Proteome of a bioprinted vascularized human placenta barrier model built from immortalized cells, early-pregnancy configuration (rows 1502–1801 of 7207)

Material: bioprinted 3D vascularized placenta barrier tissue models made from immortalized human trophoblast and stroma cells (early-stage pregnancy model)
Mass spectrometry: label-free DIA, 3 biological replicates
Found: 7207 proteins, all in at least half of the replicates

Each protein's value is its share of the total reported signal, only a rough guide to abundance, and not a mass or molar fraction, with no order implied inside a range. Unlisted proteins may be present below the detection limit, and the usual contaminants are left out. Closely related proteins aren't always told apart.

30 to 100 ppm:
gene,name
AACS,Acetoacetyl-CoA synthetase
AAK1,AP2-associated protein kinase 1
ABCF2,ATP-binding cassette sub-family F member 2
ABCF3,ATP-binding cassette sub-family F member 3
ACAA1,"3-ketoacyl-CoA thiolase, peroxisomal"
ACTA2,"Actin, aortic smooth muscle"
ACTL6A,Actin-like protein 6A
ACTR10,Actin-related protein 10
ADD1,Alpha-adducin
ADD3,Gamma-adducin
ADRM1,Proteasomal ubiquitin receptor ADRM1
AK4,"Adenylate kinase 4, mitochondrial"
AKAP13,A-kinase anchor protein 13
ALDH16A1,Aldehyde dehydrogenase family 16 member A1
ALDH1A3,Retinaldehyde dehydrogenase 3
ALG2,"Alpha-1,3/1,6-mannosyltransferase ALG2"
ANGPTL4,Angiopoietin-related protein 4
ANKFY1,Rabankyrin-5
ANKRD13A,Ankyrin repeat domain-containing protein 13A
ANO6,Anoctamin-6
AP3M1,AP-3 complex subunit mu-1
APP,Amyloid-beta precursor protein
AQR,RNA helicase aquarius
ARFGEF1,Brefeldin A-inhibited guanine nucleotide-exchange protein 1
ARHGEF2,Rho guanine nucleotide exchange factor 2
ARPC3,Actin-related protein 2/3 complex subunit 3
ATAD3A,ATPase family AAA domain-containing protein 3A
ATG7,Ubiquitin-like modifier-activating enzyme ATG7
ATP13A1,Endoplasmic reticulum transmembrane helix translocase
ATP2B1,Plasma membrane calcium-transporting ATPase 1
ATP5ME,"ATP synthase F(0) complex subunit e, mitochondrial"
ATP5PD,"ATP synthase peripheral stalk subunit d, mitochondrial"
ATP6V0A1,V-type proton ATPase 116 kDa subunit a 1
BAIAP2L1,BAR/IMD domain-containing adapter protein 2-like 1
BCAM,Basal cell adhesion molecule
BCLAF1,Bcl-2-associated transcription factor 1
BYSL,Bystin
CACNB3,Voltage-dependent L-type calcium channel subunit beta-3
CASP3,Caspase-3
CAST,Calpastatin
CD151,CD151 antigen
CDK11B,Cyclin-dependent kinase 11B
CFL2,Cofilin-2
CHID1,Chitinase domain-containing protein 1
CLASP1,CLIP-associating protein 1
CLASP2,CLIP-associating protein 2
CLEC3B,Tetranectin
CLUH,Clustered mitochondria protein homolog
COASY,Bifunctional coenzyme A synthase
COL11A1,Collagen alpha-1(XI) chain
COL3A1,Collagen alpha-1(III) chain
COL4A2,Collagen alpha-2(IV) chain
CPSF7,Cleavage and polyadenylation specificity factor subunit 7
CPT1A,"Carnitine O-palmitoyltransferase 1, liver isoform"
CRAT,Carnitine O-acetyltransferase
CRIP2,Cysteine-rich protein 2
CSNK2A2,Casein kinase II subunit alpha'
CSTF3,Cleavage stimulation factor subunit 3
CTH,Cystathionine gamma-lyase
DCPS,m7GpppX diphosphatase
DCTN4,Dynactin subunit 4
DDI2,Protein DDI1 homolog 2
DDX27,Probable ATP-dependent RNA helicase DDX27
DDX39A,ATP-dependent RNA helicase DDX39A
DEGS1,Sphingolipid delta(4)-desaturase DES1
DHTKD1,2-oxoadipate dehydrogenase complex component E1
DHX29,ATP-dependent RNA helicase DHX29
DIP2B,Disco-interacting protein 2 homolog B
DNAJC1,DnaJ homolog subfamily C member 1
DNPEP,Aspartyl aminopeptidase
DPM1,Dolichol-phosphate mannosyltransferase subunit 1
DRG2,Developmentally-regulated GTP-binding protein 2
EBP,"3-beta-hydroxysteroid-Delta(8),Delta(7)-isomerase"
EEF1B2,Elongation factor 1-beta
EEF1E1,Eukaryotic translation elongation factor 1 epsilon-1
EEFSEC,Selenocysteine-specific elongation factor
EIF2AK2,"Interferon-induced, double-stranded RNA-activated protein kinase"
EIF2B3,Translation initiation factor eIF2B subunit gamma
ENTPD1,Ectonucleoside triphosphate diphosphohydrolase 1
ERC1,ELKS/Rab6-interacting/CAST family member 1
ERGIC3,Endoplasmic reticulum-Golgi intermediate compartment protein 3
EXOC3,Exocyst complex component 3
EXOC8,Exocyst complex component 8
F3,Tissue factor
FAF1,FAS-associated factor 1
FAF2,FAS-associated factor 2
FAHD1,"Oxaloacetate tautomerase FAHD1, mitochondrial"
FBLN2,Fibulin-2
FBXO2,F-box only protein 2
FCHSD2,F-BAR and double SH3 domains protein 2
FHOD1,FH1/FH2 domain-containing protein 1
FKBP15,FK506-binding protein 15
FKBP8,Peptidyl-prolyl cis-trans isomerase FKBP8
FNTA,Protein farnesyltransferase/geranylgeranyltransferase type-1 subunit alpha
G3BP2,Ras GTPase-activating protein-binding protein 2
GBP2,Guanylate-binding protein 2
GCLM,Glutamate--cysteine ligase regulatory subunit
GEMIN5,Gem-associated protein 5
GIMAP4,GTPase IMAP family member 4
GIPC1,PDZ domain-containing protein GIPC1
GM2A,Ganglioside GM2 activator
GMPPA,Mannose-1-phosphate guanylyltransferase regulatory subunit alpha
GMPR2,GMP reductase 2
GNA11,Guanine nucleotide-binding protein subunit alpha-11
GNE,Bifunctional UDP-N-acetylglucosamine 2-epimerase/N-acetylmannosamine kinase
GNG12,Guanine nucleotide-binding protein G(I)/G(S)/G(O) subunit gamma-12
GPC1,Glypican-1
GPX8,Probable glutathione peroxidase 8
GSTK1,Glutathione S-transferase kappa 1
H1-0,Histone H1.0
HACL1,2-hydroxyacyl-CoA lyase 1
HADH,"Hydroxyacyl-coenzyme A dehydrogenase, mitochondrial"
HCCS,Holocytochrome c-type synthase
HDGF,Hepatoma-derived growth factor
HDGFL2,Hepatoma-derived growth factor-related protein 2
HECTD1,E3 ubiquitin-protein ligase HECTD1
HLA-C,"HLA class I histocompatibility antigen, C alpha chain"
HLA-G,"HLA class I histocompatibility antigen, alpha chain G"
HSD17B2,17-beta-hydroxysteroid dehydrogenase type 2
HSP90AB4P,Putative heat shock protein HSP 90-beta 4
HSPA14,Heat shock 70 kDa protein 14
HSPBP1,Hsp70-binding protein 1
HTT,Huntingtin
ICAM2,Intercellular adhesion molecule 2
IDH3A,"Isocitrate dehydrogenase [NAD] subunit alpha, mitochondrial"
IDH3B,"Isocitrate dehydrogenase [NAD] subunit beta, mitochondrial"
IFITM3,Interferon-induced transmembrane protein 3
ISOC1,Isochorismatase domain-containing protein 1
ITGB3,Integrin beta-3
KDM1A,Lysine-specific histone demethylase 1A
KHSRP,Far upstream element-binding protein 2
KYAT3,Kynurenine--oxoglutarate transaminase 3
LACTB,"Serine beta-lactamase-like protein LACTB, mitochondrial"
LIG1,DNA ligase 1
LIG3,DNA ligase 3
LIN28B,Protein lin-28 homolog B
LMAN2L,VIP36-like protein
LNPEP,Leucyl-cystinyl aminopeptidase
LPP,Lipoma-preferred partner
LRRC8A,Volume-regulated anion channel subunit LRRC8A
LTN1,E3 ubiquitin-protein ligase listerin
LZIC,Protein LZIC
MAD2L1,Mitotic spindle assembly checkpoint protein MAD2A
MAGT1,Dolichyl-diphosphooligosaccharide--protein glycosyltransferase subunit MAGT1
MAP1S,Microtubule-associated protein 1S
MAPRE2,Microtubule-associated protein RP/EB family member 2
MAT2B,Methionine adenosyltransferase 2 subunit beta
MCMBP,Mini-chromosome maintenance complex-binding protein
MED12,Mediator of RNA polymerase II transcription subunit 12
METAP2,Methionine aminopeptidase 2
MGST1,Microsomal glutathione S-transferase 1
MMUT,"Methylmalonyl-CoA mutase, mitochondrial"
MPDU1,Mannose-P-dolichol utilization defect 1 protein
MPST,3-mercaptopyruvate sulfurtransferase
MPZL1,Myelin protein zero-like protein 1
MTCH1,Mitochondrial carrier homolog 1
MTFP1,Mitochondrial fission process protein 1
MTR,Methionine synthase
MYADM,Myeloid-associated differentiation marker
MYO18A,Unconventional myosin-XVIIIa
NAA25,"N-alpha-acetyltransferase 25, NatB auxiliary subunit"
NAA50,N-alpha-acetyltransferase 50
NACA,"Nascent polypeptide-associated complex subunit alpha, muscle-specific form"
NCAPG,Condensin complex subunit 3
NDUFA13,NADH dehydrogenase [ubiquinone] 1 alpha subcomplex subunit 13
NDUFB10,NADH dehydrogenase [ubiquinone] 1 beta subcomplex subunit 10
NECTIN2,Nectin-2
NEK9,Serine/threonine-protein kinase Nek9
NELFB,Negative elongation factor B
NHLRC2,NHL repeat-containing protein 2
NIPSNAP1,Protein NipSnap homolog 1
NIT1,Deaminated glutathione amidase
NME4,"Nucleoside diphosphate kinase, mitochondrial"
NOLC1,Nucleolar and coiled-body phosphoprotein 1
NOP2,28S rRNA (cytosine(4447)-C(5))-methyltransferase
NPTX1,Neuronal pentraxin-1
NRBP1,Nuclear receptor-binding protein
NUP133,Nuclear pore complex protein Nup133
NUP98,Nuclear pore complex protein Nup98-Nup96
OAS1,2'-5'-oligoadenylate synthase 1
OAS3,2'-5'-oligoadenylate synthase 3
OBSL1,Obscurin-like protein 1
PANK4,4'-phosphopantetheine phosphatase
PARVA,Alpha-parvin
PCK2,"Phosphoenolpyruvate carboxykinase [GTP], mitochondrial"
PDCD11,Protein RRP5 homolog
PDPR,"Pyruvate dehydrogenase phosphatase regulatory subunit, mitochondrial"
PGM2L1,"Glucose 1,6-bisphosphate synthase"
PI4K2A,Phosphatidylinositol 4-kinase type 2-alpha
PI4KA,Phosphatidylinositol 4-kinase alpha
PIGT,GPI-anchor transamidase component PIGT
PIP4K2C,Phosphatidylinositol 5-phosphate 4-kinase type-2 gamma
PITPNA,Phosphatidylinositol transfer protein alpha isoform
PLAUR,Urokinase plasminogen activator surface receptor
PLBD2,Putative phospholipase B-like 2
PLCG1,"1-phosphatidylinositol 4,5-bisphosphate phosphodiesterase gamma-1"
PLD3,5'-3' exonuclease PLD3
PLXNB2,Plexin-B2
PML,Protein PML
PMVK,Phosphomevalonate kinase
POFUT2,GDP-fucose protein O-fucosyltransferase 2
POGLUT3,Protein O-glucosyltransferase 3
PPP1R12A,Protein phosphatase 1 regulatory subunit 12A
PPP3CA,Protein phosphatase 3 catalytic subunit alpha
PPP4C,Serine/threonine-protein phosphatase 4 catalytic subunit
PPP5C,Serine/threonine-protein phosphatase 5
PRPF3,U4/U6 small nuclear ribonucleoprotein Prp3
PRPF4,U4/U6 small nuclear ribonucleoprotein Prp4
PRRC1,Protein PRRC1
PSMB2,Proteasome subunit beta type-2
PSME4,Proteasome activator complex subunit 4
PUS7,Pseudouridylate synthase 7 homolog
PXN,Paxillin
QDPR,Dihydropteridine reductase
RAB3GAP1,Rab3 GTPase-activating protein catalytic subunit
RABGAP1,Rab GTPase-activating protein 1
RALA,Ras-related protein Ral-A
RBM47,RNA-binding protein 47
RBMS1,"RNA-binding motif, single-stranded-interacting protein 1"
RELA,Transcription factor p65
RFC1,Replication factor C subunit 1
RFC2,Replication factor C subunit 2
RFC3,Replication factor C subunit 3
RHEB,GTP-binding protein Rheb
RHOG,Rho-related GTP-binding protein RhoG
RNMT,mRNA cap guanine-N(7) methyltransferase
RNPS1,RNA-binding protein with serine-rich domain 1
RPS21,Small ribosomal subunit protein eS21
SACM1L,Phosphatidylinositol-3-phosphatase SAC1
SAMM50,Sorting and assembly machinery component 50 homolog
SCCPDH,Saccharopine dehydrogenase-like oxidoreductase
SCD,Stearoyl-CoA desaturase
SCRIB,Protein scribble homolog
SEC13,Protein SEC13 homolog
SEC16A,Protein transport protein Sec16A
SEC24A,Protein transport protein Sec24A
SEC24B,Protein transport protein Sec24B
SEPTIN10,Septin-10
SETD3,Actin-histidine N-methyltransferase
SH3GLB2,Endophilin-B2
SHMT1,"Serine hydroxymethyltransferase, cytosolic"
SLC35B2,Adenosine 3'-phospho 5'-phosphosulfate transporter 1
SLC7A5,Large neutral amino acids transporter small subunit 1
SMARCA5,SWI/SNF-related matrix-associated actin-dependent regulator of chromatin subfamily A member 5
SNX1,Sorting nexin-1
SNX5,Sorting nexin-5
SORD,Sorbitol dehydrogenase
SORT1,Sortilin
SPARC,SPARC
SPTLC2,Serine palmitoyltransferase 2
SQLE,Squalene monooxygenase
SRP14,Signal recognition particle 14 kDa protein
SRSF6,Serine/arginine-rich splicing factor 6
SSR3,Translocon-associated protein subunit gamma
STARD10,START domain-containing protein 10
STIM1,Stromal interaction molecule 1
STRN,Striatin
STX12,Syntaxin-12
SUB1,Activated RNA polymerase II transcriptional coactivator p15
SYNGR2,Synaptogyrin-2
TAOK3,Serine/threonine-protein kinase TAO3
TBC1D9B,TBC1 domain family member 9B
TCAF1,TRPM8 channel-associated factor 1
THUMPD1,THUMP domain-containing protein 1
TIPRL,TIP41-like protein
TMEM181,Transmembrane protein 181
TMTC3,Protein O-mannosyl-transferase TMTC3
TNPO3,Transportin-3
TOR1A,Torsin-1A
TP53BP1,TP53-binding protein 1
TPBG,Trophoblast glycoprotein
TRA2B,Transformer-2 protein homolog beta
TRAPPC3,Trafficking protein particle complex subunit 3
TRIM16,Tripartite motif-containing protein 16
TRIP11,Thyroid receptor-interacting protein 11
TRMT10C,tRNA methyltransferase 10 homolog C
TRPV2,Transient receptor potential cation channel subfamily V member 2
TSFM,"Elongation factor Ts, mitochondrial"
TSPO,Translocator protein
TSR1,Pre-rRNA-processing protein TSR1 homolog
TUBG1,Tubulin gamma-1 chain
TUBGCP3,Gamma-tubulin complex component 3
UAP1,UDP-N-acetylhexosamine pyrophosphorylase
UBAC2,Ubiquitin-associated domain-containing protein 2
UBE2K,Ubiquitin-conjugating enzyme E2 K
UBE2L3,Ubiquitin-conjugating enzyme E2 L3
UBE3A,Ubiquitin-protein ligase E3A
UPP1,Uridine phosphorylase 1
UQCR10,Cytochrome b-c1 complex subunit 9
USP39,Ubiquitin carboxyl-terminal hydrolase 39
VAMP8,Vesicle-associated membrane protein 8
VPS33B,Vacuolar protein sorting-associated protein 33B
VRK1,Serine/threonine-protein kinase VRK1
VWA8,von Willebrand factor A domain-containing protein 8
WASHC4,WASH complex subunit 4
WDR18,WD repeat-containing protein 18
WDR77,Methylosome protein WDR77
WNK1,Serine/threonine-protein kinase WNK1
ZMIZ1,Zinc finger MIZ domain-containing protein 1
ZRANB2,Zinc finger Ran-binding domain-containing protein 2